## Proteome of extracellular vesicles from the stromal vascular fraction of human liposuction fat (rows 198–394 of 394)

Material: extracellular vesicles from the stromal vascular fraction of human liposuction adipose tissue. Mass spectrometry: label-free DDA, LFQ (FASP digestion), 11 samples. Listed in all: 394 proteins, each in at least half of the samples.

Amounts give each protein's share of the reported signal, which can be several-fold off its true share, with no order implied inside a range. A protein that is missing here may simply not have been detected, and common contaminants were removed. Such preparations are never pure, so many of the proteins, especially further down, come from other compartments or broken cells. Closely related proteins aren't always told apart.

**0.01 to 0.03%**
A2ML1, Alpha-2-macroglobulin-like protein 1
ACTR3, Actin-related protein 3
ADIPOQ, Adiponectin
ALDH16A1, Aldehyde dehydrogenase family 16 member A1
ALOX5AP, Arachidonate 5-lipoxygenase-activating protein
APMAP, Adipocyte plasma membrane-associated protein
APOA2, Apolipoprotein A-II
APOD, Apolipoprotein D
ARL6IP5, PRA1 family protein 3
ARL8B, ADP-ribosylation factor-like protein 8B
ASPH, Aspartyl/asparaginyl beta-hydroxylase
ATP2A2, Sarcoplasmic/endoplasmic reticulum calcium ATPase 2
ATP6V0D1, V-type proton ATPase subunit d 1
B2M, Beta-2-microglobulin
BASP1, Brain acid soluble protein 1
BCAP31, B-cell receptor-associated protein 31
BST1, ADP-ribosyl cyclase/cyclic ADP-ribose hydrolase 2
BST2, Bone marrow stromal antigen 2
C5AR1, C5a anaphylatoxin chemotactic receptor 1
CAPN1, Calpain-1 catalytic subunit
CAPN2, Calpain-2 catalytic subunit
CD55, Complement decay-accelerating factor
CDC42, Cell division control protein 42 homolog
CES1, Liver carboxylesterase 1
COL6A6, Collagen alpha-6(VI) chain
CPM, Carboxypeptidase M
CPNE1, Copine-1
CST4, Cystatin-S
CYB5A, Cytochrome b5
CYB5B, Cytochrome b5 type B
CYBA, Cytochrome b-245 light chain
DDOST, Dolichyl-diphosphooligosaccharide--protein glycosyltransferase 48 kDa subunit
DERA, Deoxyribose-phosphate aldolase
DPYSL2, Dihydropyrimidinase-related protein 2
EPB41L3, Band 4.1-like protein 3
ERGIC1, Endoplasmic reticulum-Golgi intermediate compartment protein 1
ERLIN2, Erlin-2
F11R, Junctional adhesion molecule A
FCGRT, IgG receptor FcRn large subunit p51
FLOT1, Flotillin-1
GANAB, Neutral alpha-glucosidase AB
GDI2, Rab GDP dissociation inhibitor beta
GGCT, Gamma-glutamylcyclotransferase
GNAI1, Guanine nucleotide-binding protein G(i) subunit alpha-1
GNAI3, Guanine nucleotide-binding protein G(i) subunit alpha-3
GNAQ, Guanine nucleotide-binding protein G(q) subunit alpha
GSTP1, Glutathione S-transferase P
GYS1, Glycogen [starch] synthase, muscle
HADHA, Trifunctional enzyme subunit alpha, mitochondrial
HAL, Histidine ammonia-lyase
HP, Haptoglobin
HSP90B1, Endoplasmin
IQGAP1, Ras GTPase-activating-like protein IQGAP1
ITGA2B, Integrin alpha-IIb
ITGA5, Integrin alpha-5
ITGB3, Integrin beta-3
LAMA4, Laminin subunit alpha-4
LAMB1, Laminin subunit beta-1
LAMB2, Laminin subunit beta-2
LGALS3, Galectin-3
LMAN1, Protein ERGIC-53
LMAN2, Vesicular integral-membrane protein VIP36
LRP1, Prolow-density lipoprotein receptor-related protein 1
LTF, Lactotransferrin
MFAP2, Microfibrillar-associated protein 2
MLEC, Malectin
MRC1, Macrophage mannose receptor 1
NAPA, Alpha-soluble NSF attachment protein
NPTN, Neuroplastin
PARP4, Protein mono-ADP-ribosyltransferase PARP4
PDCD6IP, Programmed cell death 6-interacting protein
PLSCR4, Phospholipid scramblase 4
POF1B, Protein POF1B
PPIA, Peptidyl-prolyl cis-trans isomerase A
PRH1, Salivary acidic proline-rich phosphoprotein 1/2
PRXL2A, Peroxiredoxin-like 2A
PSAP, Prosaposin
PSMA2, Proteasome subunit alpha type-2
PSMA3, Proteasome subunit alpha type-3
PSMA6, Proteasome subunit alpha type-6
PSMA7, Proteasome subunit alpha type-7
PSMB2, Proteasome subunit beta type-2
RAB10, Ras-related protein Rab-10
RAB14, Ras-related protein Rab-14
RAB1A, Ras-related protein Rab-1A
RAB2A/RAB2B, Ras-related protein Rab-2A
RAB35, Ras-related protein Rab-35
RAP2B, Ras-related protein Rap-2b
RHOA/RHOC, Transforming protein RhoA
RPS3, Small ribosomal subunit protein uS3
RPS9, Small ribosomal subunit protein uS4
RTN1, Reticulon-1
S100A14, Protein S100-A14
S100A16, Protein S100-A16
SEC61A1, Protein transport protein Sec61 subunit alpha isoform 1
SERPINA1, Alpha-1-antitrypsin
SLC14A1, Urea transporter 1
SLC29A1, Equilibrative nucleoside transporter 1
SLC44A1, Choline transporter-like protein 1
SPTAN1, Spectrin alpha chain, non-erythrocytic 1
SPTBN1, Spectrin beta chain, non-erythrocytic 1
STT3A, Dolichyl-diphosphooligosaccharide--protein glycosyltransferase subunit STT3A
SURF4, Surfeit locus protein 4
TECR, Very-long-chain enoyl-CoA reductase
TGFBI, Transforming growth factor-beta-induced protein ig-h3
TKT, Transketolase
TM9SF2, Transmembrane 9 superfamily member 2
TM9SF3, Transmembrane 9 superfamily member 3
TMBIM1, Protein lifeguard 3
TMED2, Transmembrane emp24 domain-containing protein 2
TMED5, Transmembrane emp24 domain-containing protein 5
TMEM109, Voltage-gated monoatomic cation channel TMEM109
TMT1A, Thiol S-methyltransferase TMT1A
TPI1, Triosephosphate isomerase
TSPO, Translocator protein
VDAC1, Non-selective voltage-gated ion channel VDAC1
VWF, von Willebrand factor
XRCC6, X-ray repair cross-complementing protein 6
YWHAB, 14-3-3 protein beta/alpha
YWHAQ, 14-3-3 protein theta
ZG16B, Pancreatic adenocarcinoma up-regulated factor

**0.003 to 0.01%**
ACSL1, Long-chain-fatty-acid--CoA ligase 1
ALDH2, Aldehyde dehydrogenase, mitochondrial
ANTXR2, Anthrax toxin receptor 2
APOC3, Apolipoprotein C-III
ATP5F1A, ATP synthase F(1) complex subunit alpha, mitochondrial
BTNL9, Butyrophilin-like protein 9
C3, Complement C3
CACNA2D1, Voltage-dependent calcium channel subunit alpha-2/delta-1
CALU, Calumenin
CAPZB, F-actin-capping protein subunit beta
CD82, CD82 antigen
CDIPT, CDP-diacylglycerol--inositol 3-phosphatidyltransferase
CLU, Clusterin
DPP4, Dipeptidyl peptidase 4
EGFL7, Epidermal growth factor-like protein 7
ENDOD1, Endonuclease domain-containing 1 protein
ENG, Endoglin
ERAP1, Endoplasmic reticulum aminopeptidase 1
ERP44, Endoplasmic reticulum resident protein 44
GLIPR2, Golgi-associated plant pathogenesis-related protein 1
GNA13, Guanine nucleotide-binding protein subunit alpha-13
HSP90AB1, Heat shock protein HSP 90-beta
IGF2R, Cation-independent mannose-6-phosphate receptor
IGHG2, Immunoglobulin heavy constant gamma 2
MAOB, Amine oxidase [flavin-containing] B
MARCKS, Myristoylated alanine-rich C-kinase substrate
MCAM, Cell surface glycoprotein MUC18
MDH2, Malate dehydrogenase, mitochondrial
MGLL, Monoglyceride lipase
MGST2, Microsomal glutathione S-transferase 2
MME, Neprilysin
MT-CO2, Cytochrome c oxidase subunit 2
MYO1D, Unconventional myosin-Id
NCSTN, Nicastrin
NID2, Nidogen-2
NME2/NME2P1/NME1, Nucleoside diphosphate kinase B
ORM1, Alpha-1-acid glycoprotein 1
PDIA3, Protein disulfide-isomerase A3
PECAM1, Platelet endothelial cell adhesion molecule
PGD, 6-phosphogluconate dehydrogenase, decarboxylating
PIEZO1, Piezo-type mechanosensitive ion channel component 1
PIGR, Polymeric immunoglobulin receptor
PLIN4, Perilipin-4
PSMB1, Proteasome subunit beta type-1
PSMB5, Proteasome subunit beta type-5
PTGIS, Prostacyclin synthase
RALA, Ras-related protein Ral-A
RER1, Protein RER1
RPLP0/RPLP0P6, Large ribosomal subunit protein uL10
RPLP2, Large ribosomal subunit protein P2
RPS4X/RPS4Y1, Small ribosomal subunit protein eS4, X isoform
SCAMP2, Secretory carrier-associated membrane protein 2
SERINC1, Serine incorporator 1
SLC16A7, Monocarboxylate transporter 2
SLC25A3, Solute carrier family 25 member 3
SLC2A4, Solute carrier family 2, facilitated glucose transporter member 4
SSR4, Translocon-associated protein subunit delta
STEAP4, Metalloreductase STEAP4
TF, Serotransferrin
TGOLN2, Trans-Golgi network integral membrane protein 2
TLN1, Talin-1
TMEM30A, Cell cycle control protein 50A
TNFAIP2, Tumor necrosis factor alpha-induced protein 2
TSPAN14, Tetraspanin-14
TUBB4B, Tubulin beta-4B chain
VCL, Vinculin
VCP, Transitional endoplasmic reticulum ATPase

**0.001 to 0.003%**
C4A, Complement C4-A
IGLL5, Immunoglobulin lambda-like polypeptide 5
JCHAIN, Immunoglobulin J chain
PRB1/PRB2, Basic salivary proline-rich protein 1
SEMG1, Semenogelin-1
SERPINH1, Serpin H1
SUN2, SUN domain-containing protein 2
VTI1B, Vesicle transport through interaction with t-SNAREs homolog 1B

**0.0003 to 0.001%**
SEMG2, Semenogelin-2